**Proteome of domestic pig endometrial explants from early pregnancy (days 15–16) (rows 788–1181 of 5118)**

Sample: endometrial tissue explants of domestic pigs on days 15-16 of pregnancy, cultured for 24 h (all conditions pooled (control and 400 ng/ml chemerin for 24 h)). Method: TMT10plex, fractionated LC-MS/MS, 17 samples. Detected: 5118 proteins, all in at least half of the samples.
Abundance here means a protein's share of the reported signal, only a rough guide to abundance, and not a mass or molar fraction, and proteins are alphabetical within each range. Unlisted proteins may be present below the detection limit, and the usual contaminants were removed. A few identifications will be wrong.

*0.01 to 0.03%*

| gene name | protein |
| --- | --- |
| A1BG | Alpha-1B-glycoprotein |
| ABCC3 | Uncharacterized protein |
| ABCF1 | ATP-binding cassette sub-family F member 1 |
| ACADL | Long-chain specific acyl-CoA dehydrogenase, mitochondrial |
| ACADM | Medium-chain specific acyl-CoA dehydrogenase, mitochondrial |
| ACADS | Short-chain specific acyl-CoA dehydrogenase, mitochondrial |
| ACBD5 | Acyl-CoA-binding domain-containing protein 5 |
| ACTL6A | Uncharacterized protein |
| ADK | Adenosine kinase |
| AEBP1 | F5/8 type C domain-containing protein |
| AFDN | Uncharacterized protein |
| AGL | 4-alpha-glucanotransferase |
| AHSA1 | Aha1_N domain-containing protein |
| AHSG | Alpha-2-HS-glycoprotein |
| AIFM1 | Uncharacterized protein |
| AIMP1 | tRNA-binding domain-containing protein |
| AK3 | GTP:AMP phosphotransferase AK3, mitochondrial |
| ALCAM | Activated leukocyte cell adhesion molecule |
| ALDH1A3 | Aldehyde dehydrogenase family 1 member A3 |
| AP1G1 | AP-1 complex subunit gamma |
| AP2B1 | AP complex subunit beta |
| AP3B1 | AP-3 complex subunit beta |
| AP3D1 | AP-3 complex subunit delta |
| API5 | Uncharacterized protein |
| APMAP | Adipocyte plasma membrane-associated protein |
| APOE | Apolipoprotein E |
| ARF4 | Uncharacterized protein |
| ARGLU1 | Arginine and glutamate-rich protein 1 |
| ARHGDIB | Uncharacterized protein |
| ARHGEF2 | Rho guanine nucleotide exchange factor 2 |
| ARL6IP5 | PRA1 family protein 3 |
| ARPC1B | Actin-related protein 2/3 complex subunit |
| ARPC5 | Actin-related protein 2/3 complex subunit 5 |
| ASPN | Asporin |
| ATIC | 5-aminoimidazole-4-carboxamide ribonucleotide formyltransferase |
| ATP5F1C | ATP synthase subunit gamma |
| ATP5F1D | ATP synthase F1 subunit delta |
| ATP5ME | ATP synthase F(0) complex subunit e, mitochondrial |
| ATP5PB | ATP synthase F(0) complex subunit B1, mitochondrial |
| ATP5PF | ATP synthase peripheral stalk subunit F6, mitochondrial |
| BAG3 | BAG domain-containing protein |
| BCAT1 | Branched-chain-amino-acid aminotransferase |
| BDH1 | D-beta-hydroxybutyrate dehydrogenase, mitochondrial |
| BGN | Biglycan |
| BIN1 | Uncharacterized protein |
| BPHL | AB hydrolase-1 domain-containing protein |
| BUB3 | Mitotic checkpoint protein BUB3 isoform X1 |
| BZW1 | Basic leucine zipper and W2 domain-containing protein 1 |
| C4BPA | Uncharacterized protein |
| CACNA2D1 | VWFA domain-containing protein |
| CAMK2D | Calcium/calmodulin-dependent protein kinase type II subunit delta |
| CAPN1 | Calpain-1 catalytic subunit |
| CAPNS1 | Calpain small subunit 1 |
| CARS1 | Cysteinyl-tRNA synthetase |
| CASP6 | Uncharacterized protein |
| CD2AP | CD2-associated protein |
| CD44 | CD44 antigen |
| CD47 | Leukocyte surface antigen CD47 |
| CD63 | Tetraspanin |
| CDC42BPB | Non-specific serine/threonine protein kinase |
| CDK2 | Protein kinase domain-containing protein |
| CDV3 | Uncharacterized protein |
| CHCHD3 | MICOS complex subunit MIC19 isoform 2 |
| CHD4 | DNA helicase |
| CHMP4B | Uncharacterized protein |
| CHP1 | Uncharacterized protein |
| CMBL | Carboxymethylenebutenolidase homolog |
| CNOT1 | Uncharacterized protein |
| COPE | Coatomer subunit epsilon |
| COPS2 | COP9 signalosome complex subunit 2 |
| COPS4 | COP9 signalosome complex subunit 4 |
| CORO1A | Coronin |
| CORO1B | Coronin |
| CORO1C | Coronin |
| COX5A | Cytochrome c oxidase polypeptide Va |
| CPSF6 | Cleavage and polyadenylation specificity factor subunit 6 |
| CRABP1 | Cellular retinoic acid-binding protein 1 |
| CREG1 | Uncharacterized protein |
| CRYAB | Alpha-crystallin B chain |
| CSDE1 | Uncharacterized protein |
| CSNK2A1 | Casein kinase II subunit alpha isoform X1 |
| CSTB | Cystatin-B |
| CTBP1 | Uncharacterized protein |
| CTNNBL1 | Uncharacterized protein |
| CTSB | Cathepsin B |
| CUL4B | CULLIN_2 domain-containing protein |
| CWH43 | Uncharacterized protein |
| CYB5A | Cytochrome b5 |
| CYB5B | Cytochrome b5 heme-binding domain-containing protein |
| DAG1 | Dystroglycan 1 |
| DBI | Acyl-CoA-binding protein |
| DDRGK1 | DDRGK domain-containing protein 1 |
| DDX19B | Uncharacterized protein |
| DDX6 | RNA helicase |
| DECR1 | Uncharacterized protein |
| DEK | Protein DEK |
| DHDH | Trans-1,2-dihydrobenzene-1,2-diol dehydrogenase |
| DHFR | Dihydrofolate reductase |
| DHRS4 | Dehydrogenase/reductase SDR family member 4 |
| DIAPH1 | Uncharacterized protein |
| DNAJA2 | Uncharacterized protein |
| DNAJC13 | J domain-containing protein |
| DNAJC8 | J domain-containing protein |
| DOCK6 | Uncharacterized protein |
| DPP3 | Dipeptidyl peptidase 3 |
| DSG2 | Uncharacterized protein |
| DSTN | Destrin |
| DYNC1LI2 | Dynein light intermediate chain |
| DYNLL2 | Dynein light chain |
| ECH1 | Uncharacterized protein |
| EIF3E | Eukaryotic translation initiation factor 3 subunit E |
| EIF4E | Uncharacterized protein |
| EIF4H | Eukaryotic translation initiation factor 4H |
| EIF5 | Eukaryotic translation initiation factor 5 |
| ELAVL1 | ELAV-like protein |
| EMILIN1 | Uncharacterized protein |
| EML2 | WD_REPEATS_REGION domain-containing protein |
| EML4 | Uncharacterized protein |
| ENAH | WH1 domain-containing protein |
| EPHX2 | Bifunctional epoxide hydrolase 2 |
| EPS15 | Uncharacterized protein |
| ERAP1 | Aminopeptidase |
| ERH | Enhancer of rudimentary homolog |
| ERLEC1 | Uncharacterized protein |
| ERO1A | ERO1-like protein alpha |
| ESD | S-formylglutathione hydrolase |
| ETFDH | Electron transfer flavoprotein-ubiquinone oxidoreductase, mitochondrial |
| EVPL | SH3 domain-containing protein |
| F13A1 | Coagulation factor XIII A chain |
| FAM120A | Uncharacterized protein |
| FAM169A | Uncharacterized protein |
| FARP1 | Uncharacterized protein |
| FBL | Uncharacterized protein |
| FBLN5 | Fibulin-5 |
| FCN2 | Ficolin-2 |
| FERMT2 | PH domain-containing protein |
| FKBP15 | Peptidylprolyl isomerase |
| FLOT2 | Flotillin |
| FNBP1L | Formin-binding protein 1-like |
| FUBP1 | Uncharacterized protein |
| FXR1 | Agenet-like domain-containing protein |
| FYCO1 | Uncharacterized protein |
| G3BP1 | Uncharacterized protein |
| GAA | P-type domain-containing protein |
| GALK1 | Galactokinase |
| GALM | Galactose mutarotase |
| GALT | Galactose-1-phosphate uridylyltransferase |
| GBE1 | 1,4-alpha-glucan branching enzyme |
| GCLC | Gamma-ECS |
| GDA | Guanine deaminase |
| GLRX3 | Glutaredoxin-3 |
| GMDS | GDP-D-mannose dehydratase |
| GMFB | Glia maturation factor |
| GMPS | Glutamine amidotransferase |
| GNA13 | Uncharacterized protein |
| GNAQ | Guanine nucleotide-binding protein G(q) subunit alpha |
| GOLGA2 | Golgin subfamily A member 2 |
| GOLGA3 | Uncharacterized protein |
| GOLIM4 | Uncharacterized protein |
| GOLM1 | Uncharacterized protein |
| GPHN | Molybdopterin molybdenumtransferase |
| GPX1 | Glutathione peroxidase 1 |
| GRB2 | Adapter protein GRB2 |
| GSS | Glutathione synthetase |
| GUSB | Beta-glucuronidase |
| H2AX | Histone H2A |
| H2AZ2 | Histone H2A |
| HDAC2 | Histone deacetylase 2 |
| HDGFL2 | PWWP domain-containing protein |
| HEBP1 | Heme-binding protein 1 |
| HMGB2 | High mobility group protein B2 |
| HMGN2 | Non-histone chromosomal protein HMG-17 |
| HMOX2 | Heme oxygenase (biliverdin-producing) |
| HNRNPDL | Heterogeneous nuclear ribonucleoprotein D-like isoform a |
| HOOK3 | Uncharacterized protein |
| HPX | Hemopexin |
| HSD17B10 | Uncharacterized protein |
| HSDL2 | SCP2 domain-containing protein |
| I3LFU3 | RING-type domain-containing protein |
| IGF2R | Fibronectin type-II domain-containing protein |
| IPO7 | Importin N-terminal domain-containing protein |
| ITGA2 | VWFA domain-containing protein |
| ITPRID2 | KRAP_IP3R_bind domain-containing protein |
| Jup | Junction plakoglobin |
| KANK2 | ANK_REP_REGION domain-containing protein |
| KARS1 | Lysine--tRNA ligase |
| KCTD12 | Potassium channel tetramerization domain containing 12 |
| KLC4 | Kinesin light chain |
| KYAT3 | Cysteine-S-conjugate beta-lyase 2 |
| L3MBTL1 | Uncharacterized protein |
| LA-DRB-d | HLA class II histocompatibility antigen, DRB1-4 beta chain isoform X2 |
| LAMP2 | Uncharacterized protein |
| LARS1 | Leucyl-tRNA synthetase |
| LOC100520329 | Amine oxidase |
| LOC100626015 | SpaA domain-containing protein |
| LOC106504545 | SERPIN domain-containing protein |
| LOC110258323 | Protein S100 |
| LOC110259328 | Docosahexaenoic acid omega-hydroxylase CYP4F3-like |
| LPP | Uncharacterized protein |
| LRPPRC | Leucine-rich PPR motif-containing protein, mitochondrial isoform X1 |
| LSS | Terpene cyclase/mutase family member |
| LUC7L2 | Uncharacterized protein |
| LUC7L3 | Uncharacterized protein |
| MAGOH | Uncharacterized protein |
| MAN2B1 | Alpha-mannosidase |
| MAOB | Amine oxidase [flavin-containing] B |
| MAP2K1 | Protein kinase domain-containing protein |
| MAPRE1 | APC-binding protein EB1 |
| MAT2A | S-adenosylmethionine synthase |
| MEP1B | Meprin A subunit |
| MESD | LDLR chaperone MESD |
| MFAP1 | MFAP1 domain-containing protein |
| MIA2 | CTAGE family member 5 isoform 3 |
| MMRN2 | Uncharacterized protein |
| MPRIP | Uncharacterized protein |
| MRC2 | Uncharacterized protein |
| MRE11 | Double-strand break repair protein |
| MTDH | Uncharacterized protein |
| MTPN | Myotrophin |
| MYBBP1A | Uncharacterized protein |
| MYL9 | Myosin regulatory light polypeptide 9 |
| NAA15 | Uncharacterized protein |
| NAP1L1 | Nucleosome assembly protein 1-like 1 isoform X1 |
| NAP1L4 | Nucleosome assembly protein 1-like 4 |
| NDRG1 | N-myc downstream-regulated gene 1 protein |
| NDUFA10 | NADH dehydrogenase [ubiquinone] 1 alpha subcomplex subunit 10, mitochondrial |
| NDUFA13 | Complex I-B16.6 |
| NDUFV2 | NADH dehydrogenase [ubiquinone] flavoprotein 2, mitochondrial |
| NIBAN1 | Protein Niban |
| NSUN2 | NOL1/NOP2/Sun domain family member 2 |
| NUDT21 | Cleavage and polyadenylation specificity factor subunit 5 |
| NUP107 | Nuclear pore complex protein |
| NUP54 | Uncharacterized protein |
| OAS1 | 2'-5'-oligoadenylate synthase 1 |
| OGA | Uncharacterized protein |
| OLA1 | Obg-like ATPase 1 |
| OLFML1 | Olfactomedin-like domain-containing protein |
| ORM1 | Alpha-1-acid glycoprotein |
| OSBP | Oxysterol-binding protein |
| OXCT1 | Succinyl-CoA:3-ketoacid coenzyme A transferase 1, mitochondrial |
| OXSR1 | Serine/threonine-protein kinase OSR1 |
| P4HA2 | Procollagen-proline 4-dioxygenase |
| PABPN1 | Uncharacterized protein |
| PADI2 | Protein-arginine deiminase |
| PALLD | Palladin isoform X1 |
| PALM2AKAP2 | AKAP2_C domain-containing protein |
| PAPSS1 | 3-phosphoadenosine-5-phosphosulfate synthase |
| PARVA | Uncharacterized protein |
| PBXIP1 | Pre-B-cell leukemia transcription factor-interacting protein 1 isoform 1 |
| PCBP2 | Uncharacterized protein |
| PCCA | Propionyl-CoA carboxylase alpha chain, mitochondrial |
| PCTP | START domain-containing protein |
| PDGFRA | Platelet-derived growth factor receptor alpha |
| PDGFRB | Platelet-derived growth factor receptor beta |
| PDHA1 | Pyruvate dehydrogenase E1 component subunit alpha, somatic form, mitochondrial |
| PDLIM1 | Uncharacterized protein |
| PDLIM5 | PDZ and LIM domain protein 5 isoform X8 |
| PDXDC1 | Uncharacterized protein |
| PECAM1 | Platelet endothelial cell adhesion molecule |
| PFKP | ATP-dependent 6-phosphofructokinase |
| PGAM5 | Uncharacterized protein |
| PGM5 | Phosphoglucomutase-like protein 5 |
| PHB2 | Prohibitin |
| PHPT1 | 14 kDa phosphohistidine phosphatase |
| PITPNB | Uncharacterized protein |
| PNPO | Pyridoxal 5-phosphate synthase |
| POGLUT3 | KDEL motif-containing protein 2 |
| PPA2 | Inorganic diphosphatase |
| PPCS | Uncharacterized protein |
| PPFIBP1 | Uncharacterized protein |
| PPM1G | Protein phosphatase 1G |
| PPP1CA | Serine/threonine-protein phosphatase |
| PPP1R7 | Uncharacterized protein |
| PRDX3 | Thioredoxin domain-containing protein |
| PRDX4 | Peroxiredoxin-4 |
| PRKAR1A | cAMP-dependent protein kinase type I-alpha regulatory subunit |
| PRMT1 | Methyltransf_25 domain-containing protein |
| PRMT5 | Protein arginine N-methyltransferase 5 |
| PRPF6 | PRP6 homolog |
| PSAT1 | Phosphoserine aminotransferase |
| PSMA2 | Proteasome subunit alpha type |
| PSMB8 | Proteasome subunit beta |
| PSMD11 | PCI domain-containing protein |
| PSMD12 | 26S proteasome non-ATPase regulatory subunit 12 |
| PSMD13 | 26S proteasome non-ATPase regulatory subunit 13 |
| PSMD14 | 26S proteasome regulatory subunit RPN11 |
| PSMD5 | 26S proteasome non-ATPase regulatory subunit 5 |
| PSMD9 | 26S proteasome non-ATPase regulatory subunit 9 |
| PTER | Parathion hydrolase-related protein |
| PTK7 | Uncharacterized protein |
| PTPN11 | Tyrosine-protein phosphatase non-receptor type |
| QDPR | Dihydropteridine reductase |
| RAB10 | Uncharacterized protein |
| RAB1A | Ras-related protein Rab-1A |
| RAB7A | Ras-related protein Rab-7a isoform X1 |
| RALA | Small monomeric GTPase |
| RBM47 | RNA-binding motif protein 47 |
| RO60 | Ro60, Y RNA binding protein |
| RPA1 | Replication protein A subunit |
| RPL3 | 60S ribosomal protein L3 |
| RPL31 | Large ribosomal subunit protein eL31 |
| RPL5 | 60S ribosomal protein L5 |
| RPRD1B | Regulation of nuclear pre-mRNA domain-containing protein 1B |
| RPS12 | Small ribosomal subunit protein eS12 |
| RPS18 | Small ribosomal subunit protein uS13 |
| RPS19 | Small ribosomal subunit protein eS19 |
| RPS21 | Small ribosomal subunit protein eS21 |
| RPS4X | 40S ribosomal protein S4 |
| RPS6 | 40S ribosomal protein S6 |
| RPS6KA3 | Non-specific serine/threonine protein kinase |
| RPS7 | 40S ribosomal protein S7 |
| RUFY1 | Uncharacterized protein |
| S100A8 | Protein S100 |
| SACM1L | Phosphatidylinositide phosphatase SAC1 isoform 1 |
| SAE1 | ThiF domain-containing protein |
| SAR1A | Small COPII coat GTPase SAR1A |
| SART1 | Uncharacterized protein |
| SBDS | Ribosome maturation protein SBDS |
| SCFD1 | Uncharacterized protein |
| SEC13 | GATOR complex protein SEC13 |
| SEC16A | Protein transport protein sec16 |
| SEC23A | Protein transport protein SEC23 |
| SEC23B | Protein transport protein SEC23 |
| SEC24C | Uncharacterized protein |
| SEL1L | Fibronectin type-II domain-containing protein |
| SEPTIN8 | Septin-type G domain-containing protein |
| SERPINB9 | SERPIN domain-containing protein |
| SLA-6 | Ig-like domain-containing protein |
| SLC3A2 | Aamy domain-containing protein |
| SLMAP | FHA domain-containing protein |
| SMARCA5 | Uncharacterized protein |
| SMARCE1 | HMG box domain-containing protein |
| SNRPB | Small nuclear ribonucleoprotein-associated protein |
| SNRPF | Sm protein F |
| SON | Uncharacterized protein |
| SORL1 | Low-density lipoprotein receptor relative with 11 ligand-binding repeats |
| SPCS2 | Microsomal signal peptidase 25 kDa subunit |
| SPR | Sepiapterin reductase |
| SRI | Uncharacterized protein |
| SRP72 | Signal recognition particle subunit SRP72 |
| SRRM1 | PWI domain-containing protein |
| SRRM2 | CTD domain-containing protein |
| SRSF10 | RRM domain-containing protein |
| SRSF9 | Uncharacterized protein |
| STAM2 | Uncharacterized protein |
| STRAP | Serine-threonine kinase receptor-associated protein |
| SUGT1 | Uncharacterized protein |
| SUPT16H | FACT complex subunit |
| SWAP70 | PH domain-containing protein |
| SYAP1 | Synapse-associated protein 1 |
| TACSTD2 | Tumor-associated calcium signal transducer 2 |
| TAP1 | Uncharacterized protein |
| TARDBP | TAR DNA-binding protein 43 |
| TBCA | Tubulin-specific chaperone A |
| TCEA1 | Uncharacterized protein |
| TCERG1 | Uncharacterized protein |
| TECR | Very-long-chain enoyl-CoA reductase |
| TES | Testin |
| TFRC | Transferrin receptor protein 1 |
| TGFBI | Transforming growth factor-beta-induced protein ig-h3 |
| THOP1 | Thimet oligopeptidase |
| TINAGL1 | Tubulointerstitial nephritis antigen-like isoform 1 |
| TMED7 | Transmembrane emp24 domain-containing protein 7 |
| TNS1 | Uncharacterized protein |
| TPD52L1 | Uncharacterized protein |
| TPP2 | Tripeptidyl-peptidase 2 |
| TRA2B | Transformer-2 protein homolog beta |
| TRAP1 | HATPase_c domain-containing protein |
| TRIM25 | Uncharacterized protein |
| TRIOBP | PH domain-containing protein |
| TRIP10 | Uncharacterized protein |
| TRIP11 | GRIP domain-containing protein |
| TTLL12 | Uncharacterized protein |
| TUBA1A | Tubulin alpha chain |
| TUBB6 | Tubulin beta chain |
| TWF1 | Uncharacterized protein |
| TXNRD1 | Thioredoxin-disulfide reductase |
| UAP1 | UDP-N-acetylhexosamine pyrophosphorylase isoform b |
| UBA2 | Uncharacterized protein |
| UBE2V2 | UBC core domain-containing protein |
| UCHL3 | Ubiquitin carboxyl-terminal hydrolase isozyme L3 |
| UGDH | UDP-glucose 6-dehydrogenase |
| UNC45A | TPR_REGION domain-containing protein |
| UPF1 | Uncharacterized protein |
| USP47 | USP domain-containing protein |
| VAPA | Vesicle-associated membrane protein-associated protein A |
| VARS1 | Valyl-tRNA synthetase |
| VASP | WH1 domain-containing protein |
| VBP1 | Uncharacterized protein |
| VPS13C | Uncharacterized protein |
| VPS29 | Vacuolar protein sorting-associated protein 29 |
| VPS4B | Vesicle-fusing ATPase |
| XPNPEP1 | Uncharacterized protein |
| XRN2 | 5-3 exoribonuclease |